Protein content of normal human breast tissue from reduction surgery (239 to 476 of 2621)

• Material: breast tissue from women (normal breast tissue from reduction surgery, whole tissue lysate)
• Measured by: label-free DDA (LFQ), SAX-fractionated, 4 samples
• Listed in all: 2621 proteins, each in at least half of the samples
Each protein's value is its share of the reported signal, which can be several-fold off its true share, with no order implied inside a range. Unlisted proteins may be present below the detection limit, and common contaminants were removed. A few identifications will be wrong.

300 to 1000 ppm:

| Symbol | Accession | Protein |
| --- | --- | --- |
| ACAA2 | P42765 | 3-ketoacyl-CoA thiolase, mitochondrial |
| ADH5 | P11766 | Alcohol dehydrogenase class-3 |
| AHCY | P23526 | Adenosylhomocysteinase |
| ALDH9A1 | P49189 | 4-trimethylaminobutyraldehyde dehydrogenase |
| ANXA4 | P09525 | Annexin A4 |
| APOD | P05090 | Apolipoprotein D |
| ATIC | P31939 | Bifunctional purine biosynthesis protein ATIC |
| CAV1 | Q03135 | Caveolin-1 |
| CCT8 | P50990 | T-complex protein 1 subunit theta |
| CES1 | P23141 | Liver carboxylesterase 1 |
| CKB | P12277 | Creatine kinase B-type |
| CLIC1 | O00299 | Chloride intracellular channel protein 1 |
| CNDP2 | Q96KP4 | Cytosolic non-specific dipeptidase |
| CSTB | P04080 | Cystatin-B |
| CYB5R3 | P00387 | NADH-cytochrome b5 reductase 3 |
| EIF5A/EIF5AL1 | P63241 | Eukaryotic translation initiation factor 5A-1 |
| ESYT1 | Q9BSJ8 | Extended synaptotagmin-1 |
| F2 | P00734 | Prothrombin |
| FERMT2 | Q96AC1 | Fermitin family homolog 2 |
| GALE | Q14376 | UDP-glucose 4-epimerase |
| GNB1 | P62873 | Guanine nucleotide-binding protein G(I)/G(S)/G(T) subunit beta-1 |
| HADH | Q16836 | Hydroxyacyl-coenzyme A dehydrogenase, mitochondrial |
| HADHB | P55084 | Trifunctional enzyme subunit beta, mitochondrial |
| HNRNPH1 | P31943 | Heterogeneous nuclear ribonucleoprotein H |
| KPNB1 | Q14974 | Importin subunit beta-1 |
| LAMA4 | Q16363 | Laminin subunit alpha-4 |
| LAP3 | P28838 | Cytosol aminopeptidase |
| MAOB | P27338 | Amine oxidase [flavin-containing] B |
| MAP4 | P27816 | Microtubule-associated protein 4 |
| MYH10 | P35580 | Myosin-10 |
| MYH14 | Q7Z406 | Myosin-14 |
| MYOF | Q9NZM1 | Myoferlin |
| PC | P11498 | Pyruvate carboxylase, mitochondrial |
| PDCD6IP | Q8WUM4 | Programmed cell death 6-interacting protein |
| PDIA4 | P13667 | Protein disulfide-isomerase A4 |
| PDIA6 | Q15084 | Protein disulfide-isomerase A6 |
| PHB1 | P35232 | Prohibitin 1 |
| PLG | P00747 | Plasminogen |
| PYGL | P06737 | Glycogen phosphorylase, liver form |
| RACK1 | P63244 | Small ribosomal subunit protein RACK1 |
| RAN | P62826 | GTP-binding nuclear protein Ran |
| RAP1B/RAP1BL | P61224 | Ras-related protein Rap-1b |
| S100A6 | P06703 | Protein S100-A6 |
| TAGLN | Q01995 | Transgelin |
| TLN2 | Q9Y4G6 | Talin-2 |
| TUBB2A | Q13885 | Tubulin beta-2A chain |
| TXNDC5 | Q8NBS9 | Thioredoxin domain-containing protein 5 |
| UQCRC1 | P31930 | Cytochrome b-c1 complex subunit 1, mitochondrial |
| UQCRC2 | P22695 | Cytochrome b-c1 complex subunit 2, mitochondrial |

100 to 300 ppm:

| Gene | Accession | Name |
| --- | --- | --- |
| A1BG | P04217 | Alpha-1B-glycoprotein |
| AARS1 | P49588 | Alanine--tRNA ligase, cytoplasmic |
| ABCB8 | Q9NUT2 | Mitochondrial potassium channel ATP-binding subunit |
| ACLY | P53396 | ATP-citrate synthase |
| ACO1 | P21399 | Cytoplasmic aconitate hydratase |
| ACOT1 | Q86TX2 | Acyl-coenzyme A thioesterase 1 |
| ADIRF | Q15847 | Adipogenesis regulatory factor |
| AEBP1 | Q8IUX7 | Adipocyte enhancer-binding protein 1 |
| AFM | P43652 | Afamin |
| AGT | P01019 | Angiotensinogen |
| AHNAK2 | Q8IVF2 | Protein AHNAK2 |
| AKAP12 | Q02952 | A-kinase anchor protein 12 |
| AKR1A1 | P14550 | Aldo-keto reductase family 1 member A1 |
| AKR1C1 | Q04828 | Aldo-keto reductase family 1 member C1 |
| ALDH1L1 | O75891 | Cytosolic 10-formyltetrahydrofolate dehydrogenase |
| ALDH4A1 | P30038 | Delta-1-pyrroline-5-carboxylate dehydrogenase, mitochondrial |
| ANXA11 | P50995 | Annexin A11 |
| ANXA3 | P12429 | Annexin A3 |
| AP2B1 | P63010 | AP-2 complex subunit beta |
| APCS | P02743 | Serum amyloid P-component |
| APMAP | Q9HDC9 | Adipocyte plasma membrane-associated protein |
| APOA2 | P02652 | Apolipoprotein A-II |
| ARF1/ARF3 | P84077 | ADP-ribosylation factor 1 |
| ARPC1B | O15143 | Actin-related protein 2/3 complex subunit 1B |
| ARPC2 | O15144 | Actin-related protein 2/3 complex subunit 2 |
| ASPH | Q12797 | Aspartyl/asparaginyl beta-hydroxylase |
| ASS1 | P00966 | Argininosuccinate synthase |
| ATP2A2 | P16615 | Sarcoplasmic/endoplasmic reticulum calcium ATPase 2 |
| ATP2B4 | P23634 | Plasma membrane calcium-transporting ATPase 4 |
| ATP5PD | O75947 | ATP synthase peripheral stalk subunit d, mitochondrial |
| BCAP31 | P51572 | B-cell receptor-associated protein 31 |
| BPGM | P07738 | Bisphosphoglycerate mutase |
| C4BPA | P04003 | C4b-binding protein alpha chain |
| C5 | P01031 | Complement C5 |
| C9 | P02748 | Complement component C9 |
| CALD1 | Q05682 | Caldesmon |
| CAND1 | Q86VP6 | Cullin-associated NEDD8-dissociated protein 1 |
| CAPN1 | P07384 | Calpain-1 catalytic subunit |
| CAPN2 | P17655 | Calpain-2 catalytic subunit |
| CAPZA2 | P47755 | F-actin-capping protein subunit alpha-2 |
| CAPZB | P47756 | F-actin-capping protein subunit beta |
| CAST | P20810 | Calpastatin |
| CCT5 | P48643 | T-complex protein 1 subunit epsilon |
| CCT6A | P40227 | T-complex protein 1 subunit zeta |
| CD81 | P60033 | CD81 antigen |
| CLIC4 | Q9Y696 | Chloride intracellular channel protein 4 |
| CLU | P10909 | Clusterin |
| COL1A2 | P08123 | Collagen alpha-2(I) chain |
| COMP | P49747 | Cartilage oligomeric matrix protein |
| COPA | P53621 | Coatomer subunit alpha |
| COPB1 | P53618 | Coatomer subunit beta |
| COTL1 | Q14019 | Coactosin-like protein |
| CRABP2 | P29373 | Cellular retinoic acid-binding protein 2 |
| CTSB | P07858 | Cathepsin B |
| DBI | P07108 | Acyl-CoA-binding protein |
| DDX17 | Q92841 | Probable ATP-dependent RNA helicase DDX17 |
| DECR1 | Q16698 | 2,4-dienoyl-CoA reductase [(3E)-enoyl-CoA-producing], mitochondrial |
| DHX9 | Q08211 | ATP-dependent RNA helicase A |
| DLD | P09622 | Dihydrolipoyl dehydrogenase, mitochondrial |
| EEF1B2 | P24534 | Elongation factor 1-beta |
| EEF1D | P29692 | Elongation factor 1-delta |
| EEF1G | P26641 | Elongation factor 1-gamma |
| EIF4A1 | P60842 | Eukaryotic initiation factor 4A-I |
| EPB41L2 | O43491 | Band 4.1-like protein 2 |
| ERP29 | P30040 | Endoplasmic reticulum resident protein 29 |
| ESD | P10768 | S-formylglutathione hydrolase |
| ETFB | P38117 | Electron transfer flavoprotein subunit beta |
| FSCN1 | Q16658 | Fascin |
| FTH1 | P02794 | Ferritin heavy chain |
| GANAB | Q14697 | Neutral alpha-glucosidase AB |
| GDI1 | P31150 | Rab GDP dissociation inhibitor alpha |
| GLOD4 | Q9HC38 | Glyoxalase domain-containing protein 4 |
| GSTK1 | Q9Y2Q3 | Glutathione S-transferase kappa 1 |
| GSTO1 | P78417 | Glutathione S-transferase omega-1 |
| HEBP2 | Q9Y5Z4 | Heme-binding protein 2 |
| HK1 | P19367 | Hexokinase-1 |
| HLA-A | P04439 | HLA class I histocompatibility antigen, A alpha chain |
| HMGB1 | P09429 | High mobility group protein B1 |
| HNRNPA3 | P51991 | Heterogeneous nuclear ribonucleoprotein A3 |
| HNRNPD | Q14103 | Heterogeneous nuclear ribonucleoprotein D0 |
| HNRNPL | P14866 | Heterogeneous nuclear ribonucleoprotein L |
| HNRNPR | O43390 | Heterogeneous nuclear ribonucleoprotein R |
| HNRNPU | Q00839 | Heterogeneous nuclear ribonucleoprotein U |
| HRG | P04196 | Histidine-rich glycoprotein |
| HSD17B10 | Q99714 | 3-hydroxyacyl-CoA dehydrogenase type-2 |
| HSPA4 | P34932 | Heat shock 70 kDa protein 4 |
| HSPB6 | O14558 | Heat shock protein beta-6 |
| HSPE1 | P61604 | 10 kDa heat shock protein, mitochondrial |
| IGHA2 | P01877 | Immunoglobulin heavy constant alpha 2 |
| IGLL5/IGLC1 | B9A064 | Immunoglobulin lambda-like polypeptide 5 |
| ILF2 | Q12905 | Interleukin enhancer-binding factor 2 |
| ILK | Q13418 | Scaffold protein ILK |
| IMMT | Q16891 | MICOS complex subunit MIC60 |
| ITIH4 | Q14624 | Inter-alpha-trypsin inhibitor heavy chain H4 |
| JCHAIN | P01591 | Immunoglobulin J chain |
| KCTD12 | Q96CX2 | BTB/POZ domain-containing protein KCTD12 |
| KIF5B | P33176 | Kinesin-1 heavy chain |
| LAMB1 | P07942 | Laminin subunit beta-1 |
| LMNB2 | Q03252 | Lamin-B2 |
| LRP1 | Q07954 | Prolow-density lipoprotein receptor-related protein 1 |
| LTA4H | P09960 | Leukotriene A-4 hydrolase |
| MT-CO2 | P00403 | Cytochrome c oxidase subunit 2 |
| MTHFD1 | P11586 | C-1-tetrahydrofolate synthase, cytoplasmic |
| MVP | Q14764 | Major vault protein |
| MYL9 | P24844 | Myosin regulatory light polypeptide 9 |
| NAGK | Q9UJ70 | N-acetyl-D-glucosamine kinase |
| NANS | Q9NR45 | N-acetylneuraminate-9-phosphate synthase |
| NDUFS1 | P28331 | NADH-ubiquinone oxidoreductase 75 kDa subunit, mitochondrial |
| NID1 | P14543 | Nidogen-1 |
| NID2 | Q14112 | Nidogen-2 |
| NME2 | P22392 | Nucleoside diphosphate kinase B |
| NPEPPS | P55786 | Puromycin-sensitive aminopeptidase |
| OGDH | Q02218 | 2-oxoglutarate dehydrogenase complex component E1 |
| OGN | P20774 | Mimecan |
| ORM2 | P19652 | Alpha-1-acid glycoprotein 2 |
| PA2G4 | Q9UQ80 | Proliferation-associated protein 2G4 |
| PAFAH1B1 | P43034 | Platelet-activating factor acetylhydrolase IB subunit beta |
| PCYOX1 | Q9UHG3 | Prenylcysteine oxidase 1 |
| PDHB | P11177 | Pyruvate dehydrogenase E1 component subunit beta, mitochondrial |
| PGLS | O95336 | 6-phosphogluconolactonase |
| PHB2 | Q99623 | Prohibitin-2 |
| PLIN3 | O60664 | Perilipin-3 |
| PLS3 | P13797 | Plastin-3 |
| PNP | P00491 | Purine nucleoside phosphorylase |
| PPP2R1A | P30153 | Serine/threonine-protein phosphatase 2A 65 kDa regulatory subunit A alpha isoform |
| PRDX3 | P30048 | Thioredoxin-dependent peroxide reductase, mitochondrial |
| PRDX5 | P30044 | Peroxiredoxin-5, mitochondrial |
| PRKDC | P78527 | DNA-dependent protein kinase catalytic subunit |
| PSMA6 | P60900 | Proteasome subunit alpha type-6 |
| PSMA7 | O14818 | Proteasome subunit alpha type-7 |
| PSMC2 | P35998 | 26S proteasome regulatory subunit 7 |
| PSME1 | Q06323 | Proteasome activator complex subunit 1 |
| PYGB | P11216 | Glycogen phosphorylase, brain form |
| RAB11B/RAB11A | Q15907 | Ras-related protein Rab-11B |
| RAB2A | P61019 | Ras-related protein Rab-2A |
| RAB7A | P51149 | Ras-related protein Rab-7a |
| RAC1 | P63000 | Ras-related C3 botulinum toxin substrate 1 |
| RPL4 | P36578 | Large ribosomal subunit protein uL4 |
| RPL5 | P46777 | Large ribosomal subunit protein uL18 |
| RPL7 | P18124 | Large ribosomal subunit protein uL30 |
| RPLP0/RPLP0P6 | P05388 | Large ribosomal subunit protein uL10 |
| RPLP2 | P05387 | Large ribosomal subunit protein P2 |
| RPN1 | P04843 | Dolichyl-diphosphooligosaccharide--protein glycosyltransferase subunit 1 |
| RPN2 | P04844 | Dolichyl-diphosphooligosaccharide--protein glycosyltransferase subunit 2 |
| RPS16 | P62249 | Small ribosomal subunit protein uS9 |
| RPS2 | P15880 | Small ribosomal subunit protein uS5 |
| RPS3A | P61247 | Small ribosomal subunit protein eS1 |
| RPS8 | P62241 | Small ribosomal subunit protein eS8 |
| RPSA | P08865 | Small ribosomal subunit protein uS2 |
| RRAS | P10301 | Ras-related protein R-Ras |
| RRBP1 | Q9P2E9 | Ribosome-binding protein 1 |
| S100A10 | P60903 | Protein S100-A10 |
| SCARB2 | Q14108 | Lysosome membrane protein 2 |
| SEPTIN11 | Q9NVA2 | Septin-11 |
| SEPTIN7 | Q16181 | Septin-7 |
| SERPINB5 | P36952 | Serpin B5 |
| SERPINB6 | P35237 | Serpin B6 |
| SERPINF2 | P08697 | Alpha-2-antiplasmin |
| SFPQ | P23246 | Splicing factor, proline- and glutamine-rich |
| SH3BGRL | O75368 | Adapter SH3BGRL |
| SLC25A3 | Q00325 | Solute carrier family 25 member 3 |
| SLC25A6 | P12236 | ADP/ATP translocase 3 |
| SND1 | Q7KZF4 | Staphylococcal nuclease domain-containing protein 1 |
| SORBS1 | Q9BX66 | Sorbin and SH3 domain-containing protein 1 |
| SQOR | Q9Y6N5 | Sulfide:quinone oxidoreductase, mitochondrial |
| ST13/ST13P5/ST13P4 | P50502 | Hsc70-interacting protein |
| STAT1 | P42224 | Signal transducer and activator of transcription 1-alpha/beta |
| STIP1 | P31948 | Stress-induced-phosphoprotein 1 |
| STOM | P27105 | Stomatin |
| SYNCRIP | O60506 | Heterogeneous nuclear ribonucleoprotein Q |
| TCP1 | P17987 | T-complex protein 1 subunit alpha |
| TEP1 | Q99973 | Telomerase protein component 1 |
| THBS1 | P07996 | Thrombospondin-1 |
| TNS1 | Q9HBL0 | Tensin-1 |
| TPM1 | P09493 | Tropomyosin alpha-1 chain |
| TPM4 | P67936 | Tropomyosin alpha-4 chain |
| TPSAB1/TPSB2 | Q15661 | Tryptase alpha/beta-1 |
| TUBB6 | Q9BUF5 | Tubulin beta-6 chain |
| TXN | P10599 | Thioredoxin |
| TYMP | P19971 | Thymidine phosphorylase |
| UBE2L3 | P68036 | Ubiquitin-conjugating enzyme E2 L3 |
| USP14 | P54578 | Ubiquitin carboxyl-terminal hydrolase 14 |
| VDAC2 | P45880 | Non-selective voltage-gated ion channel VDAC2 |
| VPS35 | Q96QK1 | Vacuolar protein sorting-associated protein 35 |
| VTN | P04004 | Vitronectin |
| VWF | P04275 | von Willebrand factor |
| WARS1 | P23381 | Tryptophan--tRNA ligase, cytoplasmic |
| YWHAH | Q04917 | 14-3-3 protein eta |
| YWHAQ | P27348 | 14-3-3 protein theta |